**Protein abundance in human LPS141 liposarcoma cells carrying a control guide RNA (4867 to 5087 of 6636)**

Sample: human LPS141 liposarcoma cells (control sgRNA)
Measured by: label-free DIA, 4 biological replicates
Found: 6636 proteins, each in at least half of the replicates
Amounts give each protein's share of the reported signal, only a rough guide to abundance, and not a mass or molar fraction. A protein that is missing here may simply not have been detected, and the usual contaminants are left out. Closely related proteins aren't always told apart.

| Symbol | Protein | Abundance (ppm) | Found in |
| --- | --- | --- | --- |
| VPS51 | Vacuolar protein sorting-associated protein 51 homolog | 11 | 4/4 |
| SNUPN | Snurportin-1 | 11 | 4/4 |
| TOM1 | Target of Myb1 membrane trafficking protein | 11 | 4/4 |
| HIGD2A | HIG1 domain family member 2A, mitochondrial | 11 | 4/4 |
| INPP5F | Phosphatidylinositide phosphatase SAC2 | 11 | 4/4 |
| GGT7 | Glutathione hydrolase 7 | 11 | 4/4 |
| MYCBP2 | E3 ubiquitin-protein ligase MYCBP2 | 11 | 4/4 |
| MAPK8IP3 | C-Jun-amino-terminal kinase-interacting protein 3 | 11 | 4/4 |
| GCA | Grancalcin | 11 | 4/4 |
| TRAPPC13 | Trafficking protein particle complex subunit 13 | 11 | 4/4 |
| MTCL1 | Microtubule cross-linking factor 1 | 11 | 4/4 |
| RBSN | Rabenosyn-5 | 11 | 4/4 |
| EHD3 | EH domain-containing protein 3 | 11 | 4/4 |
| PRPF38B | Pre-mRNA-splicing factor 38B | 11 | 4/4 |
| ULK3 | Serine/threonine-protein kinase ULK3 | 11 | 4/4 |
| KAT6A | Histone acetyltransferase KAT6A | 11 | 4/4 |
| TSPAN15 | Tetraspanin-15 | 11 | 4/4 |
| PKNOX1 | Homeobox protein PKNOX1 | 11 | 4/4 |
| MRPL4 | Large ribosomal subunit protein uL4m | 11 | 4/4 |
| STRA6 | Receptor for retinol uptake STRA6 | 11 | 4/4 |
| BMP2K | BMP-2-inducible protein kinase | 11 | 4/4 |
| FNBP4 | Formin-binding protein 4 | 11 | 4/4 |
| NF2 | Merlin | 11 | 4/4 |
| MTNAP1 | Mitochondrial nucleoid-associated protein 1 | 11 | 4/4 |
| DHX57 | Putative ATP-dependent RNA helicase DHX57 | 11 | 4/4 |
| PRCC | Proline-rich protein PRCC | 11 | 4/4 |
| NEK9 | Serine/threonine-protein kinase Nek9 | 11 | 4/4 |
| TMEM38B | Trimeric intracellular cation channel type B | 11 | 4/4 |
| CTBS | Di-N-acetylchitobiase | 11 | 4/4 |
| FBXW11 | F-box/WD repeat-containing protein 11 | 11 | 4/4 |
| TSPAN9 | Tetraspanin-9 | 11 | 4/4 |
| VPS33A | Vacuolar protein sorting-associated protein 33A | 11 | 4/4 |
| MBLAC2 | Acyl-coenzyme A thioesterase MBLAC2 | 11 | 4/4 |
| ZEB2 | Zinc finger E-box-binding homeobox 2 | 11 | 4/4 |
| HOXB7 | Homeobox protein Hox-B7 | 11 | 4/4 |
| DTX3L | E3 ubiquitin-protein ligase DTX3L | 11 | 4/4 |
| TAF5 | Transcription initiation factor TFIID subunit 5 | 11 | 4/4 |
| GALNS | N-acetylgalactosamine-6-sulfatase | 11 | 4/4 |
| ORC4 | Origin recognition complex subunit 4 | 11 | 4/4 |
| DHRS3 | Short-chain dehydrogenase/reductase 3 | 11 | 4/4 |
| PPP1R11 | E3 ubiquitin-protein ligase PPP1R11 | 11 | 4/4 |
| LTV1 | Protein LTV1 homolog | 11 | 4/4 |
| ALKBH3 | Alpha-ketoglutarate-dependent dioxygenase alkB homolog 3 | 11 | 4/4 |
| FBXO42 | F-box only protein 42 | 11 | 4/4 |
| NUDT15 | Nucleotide triphosphate diphosphatase NUDT15 | 11 | 4/4 |
| TFDP1 | Transcription factor Dp-1 | 11 | 4/4 |
| TSEN54 | tRNA-splicing endonuclease subunit Sen54 | 11 | 4/4 |
| WDFY3 | WD repeat and FYVE domain-containing protein 3 | 11 | 4/4 |
| SLC31A1 | High affinity copper uptake protein 1 | 11 | 4/4 |
| FOXP1 | Forkhead box protein P1 | 11 | 4/4 |
| PHLDB3 | Pleckstrin homology-like domain family B member 3 | 11 | 4/4 |
| HMOX1 | Heme oxygenase 1 | 11 | 4/4 |
| BAZ1A | Bromodomain adjacent to zinc finger domain protein 1A | 11 | 4/4 |
| FLCN | Folliculin | 11 | 4/4 |
| WWTR1 | WW domain-containing transcription regulator protein 1 | 11 | 4/4 |
| LETMD1 | LETM1 domain-containing protein 1 | 11 | 4/4 |
| CEP131 | Centrosomal protein of 131 kDa | 11 | 4/4 |
| CCDC91 | Coiled-coil domain-containing protein 91 | 11 | 4/4 |
| PLEKHG3 | Pleckstrin homology domain-containing family G member 3 | 11 | 4/4 |
| ZMYM1 | Zinc finger MYM-type protein 1 | 11 | 4/4 |
| LYRM2 | LYR motif-containing protein 2 | 11 | 3/4 |
| CAAP1 | Caspase activity and apoptosis inhibitor 1 | 11 | 4/4 |
| ASCC2 | Activating signal cointegrator 1 complex subunit 2 | 11 | 4/4 |
| MUL1 | Mitochondrial ubiquitin ligase activator of NFKB 1 | 11 | 4/4 |
| CACUL1 | CDK2-associated and cullin domain-containing protein 1 | 11 | 4/4 |
| FAM8A1 | Protein FAM8A1 | 11 | 4/4 |
| NHEJ1 | Non-homologous end-joining factor 1 | 11 | 4/4 |
| PPP2R2D | Serine/threonine-protein phosphatase 2A 55 kDa regulatory subunit B delta isoform | 11 | 4/4 |
| CBX4 | E3 SUMO-protein ligase CBX4 | 11 | 4/4 |
| ANKMY2 | Ankyrin repeat and MYND domain-containing protein 2 | 11 | 4/4 |
| GK | Glycerol kinase | 11 | 4/4 |
| SLC25A17 | Peroxisomal membrane protein PMP34 | 11 | 4/4 |
| RNF214 | RING finger protein 214 | 11 | 4/4 |
| MAP4K3 | Mitogen-activated protein kinase kinase kinase kinase 3 | 11 | 4/4 |
| C11orf54 | Ester hydrolase C11orf54 | 11 | 4/4 |
| ABHD6 | Monoacylglycerol lipase ABHD6 | 11 | 4/4 |
| ENDOG | Endonuclease G, mitochondrial | 11 | 4/4 |
| USF1 | Upstream stimulatory factor 1 | 11 | 4/4 |
| BAG4 | BAG family molecular chaperone regulator 4 | 11 | 4/4 |
| FXN | Frataxin, mitochondrial | 11 | 4/4 |
| FOXA2 | Hepatocyte nuclear factor 3-beta | 11 | 4/4 |
| CLDN1 | Claudin-1 | 11 | 4/4 |
| USF2 | Upstream stimulatory factor 2 | 11 | 4/4 |
| MEF2D | Myocyte-specific enhancer factor 2D | 11 | 4/4 |
| PHF8 | Histone lysine demethylase PHF8 | 11 | 4/4 |
| EAF1 | ELL-associated factor 1 | 11 | 4/4 |
| AGAP1 | Arf-GAP with GTPase, ANK repeat and PH domain-containing protein 1 | 11 | 4/4 |
| CERS5 | Ceramide synthase 5 | 11 | 4/4 |
| SCARF2 | Scavenger receptor class F member 2 | 11 | 4/4 |
| MRPL32 | Large ribosomal subunit protein bL32m | 11 | 4/4 |
| C2orf49 | Ashwin | 11 | 4/4 |
| PHKB | Phosphorylase b kinase regulatory subunit beta | 11 | 4/4 |
| SETD2 | Histone-lysine N-methyltransferase SETD2 | 11 | 4/4 |
| SBF2 | Myotubularin-related protein 13 | 11 | 4/4 |
| CEMIP2 | Cell surface hyaluronidase CEMIP2 | 11 | 4/4 |
| ATM | Serine-protein kinase ATM | 11 | 4/4 |
| SLU7 | Pre-mRNA-splicing factor SLU7 | 11 | 4/4 |
| MYADM | Myeloid-associated differentiation marker | 11 | 4/4 |
| PRMT7 | Protein arginine N-methyltransferase 7 | 11 | 4/4 |
| TRAPPC8 | Trafficking protein particle complex subunit 8 | 11 | 4/4 |
| TTC13 | Tetratricopeptide repeat protein 13 | 11 | 4/4 |
| WDR7 | WD repeat-containing protein 7 | 11 | 4/4 |
| MRTFB | Myocardin-related transcription factor B | 11 | 4/4 |
| GUF1 | Translation factor GUF1, mitochondrial | 11 | 4/4 |
| PPP1R14A | Protein phosphatase 1 regulatory subunit 14A | 11 | 4/4 |
| SOWAHC | Ankyrin repeat domain-containing protein SOWAHC | 11 | 4/4 |
| DIP2A | Disco-interacting protein 2 homolog A | 11 | 4/4 |
| PCF11 | Pre-mRNA cleavage complex 2 protein Pcf11 | 11 | 4/4 |
| CYSTM1 | Cysteine-rich and transmembrane domain-containing protein 1 | 11 | 4/4 |
| TMEM185B | Transmembrane protein 185B | 11 | 4/4 |
| AURKA | Aurora kinase A | 11 | 4/4 |
| RAB34 | Ras-related protein Rab-34, isoform NARR | 11 | 4/4 |
| DENND4C | DENN domain-containing protein 4C | 11 | 4/4 |
| RC3H1 | Roquin-1 | 11 | 4/4 |
| RAB29 | Ras-related protein Rab-7L1 | 10 | 4/4 |
| MTARC2 | Mitochondrial amidoxime reducing component 2 | 10 | 4/4 |
| LIN7A | Protein lin-7 homolog A | 10 | 4/4 |
| IP6K1 | Inositol hexakisphosphate kinase 1 | 10 | 4/4 |
| SMIM7 | Small integral membrane protein 7 | 10 | 4/4 |
| MID1 | E3 ubiquitin-protein ligase Midline-1 | 10 | 4/4 |
| MGST1 | Microsomal glutathione S-transferase 1 | 10 | 4/4 |
| GATD1 | Glutamine amidotransferase-like class 1 domain-containing protein 1 | 10 | 4/4 |
| TAF4 | Transcription initiation factor TFIID subunit 4 | 10 | 4/4 |
| MPV17 | Mitochondrial inner membrane protein Mpv17 | 10 | 4/4 |
| ATE1 | Arginyl-tRNA--protein transferase 1 | 10 | 4/4 |
| PHF23 | PHD finger protein 23 | 10 | 4/4 |
| UBA7 | Ubiquitin-like modifier-activating enzyme 7 | 10 | 4/4 |
| HOXB9 | Homeobox protein Hox-B9 | 10 | 4/4 |
| MYO10 | Unconventional myosin-X | 10 | 4/4 |
| IBTK | Inhibitor of Bruton tyrosine kinase | 10 | 4/4 |
| LRRC1 | Leucine-rich repeat-containing protein 1 | 10 | 4/4 |
| HECW2 | E3 ubiquitin-protein ligase HECW2 | 10 | 4/4 |
| GLE1 | mRNA export factor GLE1 | 10 | 4/4 |
| MOCS2 | Molybdopterin synthase catalytic subunit | 10 | 4/4 |
| GAN | Gigaxonin | 10 | 4/4 |
| CCDC117 | Coiled-coil domain-containing protein 117 | 10 | 4/4 |
| CPM | Carboxypeptidase M | 10 | 4/4 |
| CDCA5 | Sororin | 10 | 4/4 |
| PPHLN1 | Periphilin-1 | 10 | 4/4 |
| GADD45GIP1 | Large ribosomal subunit protein mL64 | 10 | 4/4 |
| ZNF280C | Zinc finger protein 280C | 10 | 4/4 |
| SUFU | Suppressor of fused homolog | 10 | 4/4 |
| FASTKD2 | FAST kinase domain-containing protein 2, mitochondrial | 10 | 4/4 |
| UXS1 | UDP-glucuronic acid decarboxylase 1 | 10 | 4/4 |
| METTL16 | RNA N(6)-adenosine-methyltransferase METTL16 | 10 | 4/4 |
| NECTIN3 | Nectin-3 | 10 | 4/4 |
| TOR1B | Torsin-1B | 10 | 4/4 |
| NUB1 | NEDD8 ultimate buster 1 | 10 | 4/4 |
| NMI | N-myc-interactor | 10 | 4/4 |
| SPIRE1 | Protein spire homolog 1 | 10 | 4/4 |
| SPATA20 | Spermatogenesis-associated protein 20 | 10 | 4/4 |
| NCBP2AS2 | Protein NCBP2AS2 | 10 | 4/4 |
| SV2A | Synaptic vesicle glycoprotein 2A | 10 | 4/4 |
| SYNJ1 | Synaptojanin-1 | 10 | 4/4 |
| USP32 | Ubiquitin carboxyl-terminal hydrolase 32 | 10 | 4/4 |
| XPO6 | Exportin-6 | 10 | 4/4 |
| KATNA1 | Katanin p60 ATPase-containing subunit A1 | 10 | 4/4 |
| BLOC1S5 | Biogenesis of lysosome-related organelles complex 1 subunit 5 | 10 | 4/4 |
| PHACTR4 | Phosphatase and actin regulator 4 | 10 | 4/4 |
| ERAL1 | GTPase Era, mitochondrial | 10 | 4/4 |
| PTGS2 | Prostaglandin G/H synthase 2 | 10 | 4/4 |
| NFKBIE | NF-kappa-B inhibitor epsilon | 10 | 4/4 |
| DNAJC21 | DnaJ homolog subfamily C member 21 | 10 | 4/4 |
| OXR1 | Oxidation resistance protein 1 | 10 | 4/4 |
| SLC25A30 | Kidney mitochondrial carrier protein 1 | 10 | 4/4 |
| INPP5B | Type II inositol 1,4,5-trisphosphate 5-phosphatase | 10 | 4/4 |
| SPRED1 | Sprouty-related, EVH1 domain-containing protein 1 | 10 | 4/4 |
| BDH1 | D-beta-hydroxybutyrate dehydrogenase, mitochondrial | 10 | 4/4 |
| FOXD2 | Forkhead box protein D2 | 10 | 4/4 |
| SLC25A19 | Mitochondrial thiamine pyrophosphate carrier | 10 | 4/4 |
| COQ5 | 2-methoxy-6-polyprenyl-1,4-benzoquinol methylase, mitochondrial | 10 | 4/4 |
| TNRC6A | Trinucleotide repeat-containing gene 6A protein | 10 | 4/4 |
| GPAT4 | Glycerol-3-phosphate acyltransferase 4 | 10 | 4/4 |
| SAC3D1 | SAC3 domain-containing protein 1 | 10 | 4/4 |
| HSPA12A | Heat shock 70 kDa protein 12A | 10 | 4/4 |
| HMGN3 | High mobility group nucleosome-binding domain-containing protein 3 | 10 | 4/4 |
| RCC1L | RCC1-like G exchanging factor-like protein | 10 | 4/4 |
| TONSL | Tonsoku-like protein | 10 | 4/4 |
| INTS14 | Integrator complex subunit 14 | 10 | 4/4 |
| TFAP2C | Transcription factor AP-2 gamma | 10 | 4/4 |
| ERC2 | ERC protein 2 | 10 | 4/4 |
| FUT11 | GDP-fucose protein O-fucosyltransferase 4 | 10 | 4/4 |
| SNX8 | Sorting nexin-8 | 10 | 4/4 |
| NCAPG2 | Condensin-2 complex subunit G2 | 10 | 4/4 |
| IFT172 | Intraflagellar transport protein 172 homolog | 10 | 4/4 |
| RRAGC | Ras-related GTP-binding protein C | 10 | 4/4 |
| ZBTB7A | Zinc finger and BTB domain-containing protein 7A | 10 | 4/4 |
| MICAL2 | [F-actin]-monooxygenase MICAL2 | 10 | 4/4 |
| PNPLA2 | Patatin-like phospholipase domain-containing protein 2 | 10 | 4/4 |
| GSTT1 | Glutathione S-transferase theta-1 | 10 | 4/4 |
| TMEM147 | BOS complex subunit TMEM147 | 10 | 4/4 |
| NAP1L5 | Nucleosome assembly protein 1-like 5 | 10 | 4/4 |
| TRPT1 | tRNA 2'-phosphotransferase 1 | 10 | 4/4 |
| TMED3 | Transmembrane emp24 domain-containing protein 3 | 10 | 4/4 |
| SCFD2 | Sec1 family domain-containing protein 2 | 10 | 4/4 |
| C8orf82 | UPF0598 protein C8orf82 | 10 | 4/4 |
| CDKN2C | Cyclin-dependent kinase 4 inhibitor C | 10 | 4/4 |
| ABHD16A | Phosphatidylserine lipase ABHD16A | 9.9 | 4/4 |
| GLA | Alpha-galactosidase A | 9.9 | 4/4 |
| TAF6L | TAF6-like RNA polymerase II p300/CBP-associated factor-associated factor 65 kDa subunit 6L | 9.9 | 4/4 |
| KANSL1L | KAT8 regulatory NSL complex subunit 1-like protein | 9.9 | 4/4 |
| SGSH | N-sulphoglucosamine sulphohydrolase | 9.9 | 4/4 |
| FOXO3 | Forkhead box protein O3 | 9.9 | 4/4 |
| ACTR8 | Actin-related protein 8 | 9.9 | 4/4 |
| SMG6 | Telomerase-binding protein EST1A | 9.9 | 4/4 |
| TAF8 | Transcription initiation factor TFIID subunit 8 | 9.9 | 4/4 |
| CPSF4 | Cleavage and polyadenylation specificity factor subunit 4 | 9.9 | 4/4 |
| TRADD | Tumor necrosis factor receptor type 1-associated DEATH domain protein | 9.9 | 4/4 |
| BCL3 | B-cell lymphoma 3 protein | 9.9 | 4/4 |
| SYNE1/SYNE2 | Nesprin-1 | 9.8 | 4/4 |
| CDC25C | M-phase inducer phosphatase 3 | 9.8 | 4/4 |
| AKAP10 | A-kinase anchor protein 10, mitochondrial | 9.8 | 4/4 |
| SHFL | Shiftless antiviral inhibitor of ribosomal frameshifting protein | 9.8 | 4/4 |
| BTN2A1 | Butyrophilin subfamily 2 member A1 | 9.8 | 4/4 |
| PTPN3 | Tyrosine-protein phosphatase non-receptor type 3 | 9.8 | 4/4 |
| ARHGEF12 | Rho guanine nucleotide exchange factor 12 | 9.8 | 4/4 |
| HYI | Putative hydroxypyruvate isomerase | 9.8 | 4/4 |
| ARMC9 | LisH domain-containing protein ARMC9 | 9.8 | 4/4 |
| TRIM65 | E3 ubiquitin-protein ligase TRIM65 | 9.8 | 4/4 |
| RAD17 | Cell cycle checkpoint protein RAD17 | 9.8 | 4/4 |
| CAMK1 | Calcium/calmodulin-dependent protein kinase type 1 | 9.8 | 4/4 |